Title: PP_5488, Uncharacterized protein in Pseudomonas putida

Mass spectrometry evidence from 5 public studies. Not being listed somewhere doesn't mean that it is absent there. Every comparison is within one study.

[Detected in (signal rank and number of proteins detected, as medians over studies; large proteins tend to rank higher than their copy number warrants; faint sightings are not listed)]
- cultured cells	rank 1100 of 2600 (5 studies, 570 to 2200)

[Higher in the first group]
- Pseudomonas putida KT2440 cells in early exponential growth; 30 mM NaF vs no NaF in PP_3125 deletion: 1.8x (n=3)
- Pseudomonas putida KT2440 cells in early exponential growth; 0.2 mM NaF vs no NaF in crcB deletion: 1.7x (n=3)
- Pseudomonas putida KT2440 cells; 0.5 uM PQQ vs DMSO, start-phase culture: 1.8x (n=4)
- Pseudomonas putida KT2440 cells; 50 uM PQQ vs DMSO, start-phase culture: 3x (n=4)

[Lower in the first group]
- Pseudomonas putida KT2440 CRISPRi strains engineered for isoprenol production; CRISPRi PP_0368+PP_0437 vs control strain: 13x (n=3)
- Pseudomonas putida KT2440 CRISPRi strains engineered for isoprenol production; CRISPRi PP_0812+PP_0813+PP_0814 vs control strain: 9.1x (n=3)
- Pseudomonas putida KT2440 CRISPRi strains engineered for isoprenol production; CRISPRi PP_0812+PP_0813 vs control strain: quantified only in control (n=3)
- rhamnolipid-producing Pseudomonas putida JAG1 (KT2440 derivative) cells grown in M9 mineral medium; acetate vs glucose as sole carbon source: 2.1x (n=5)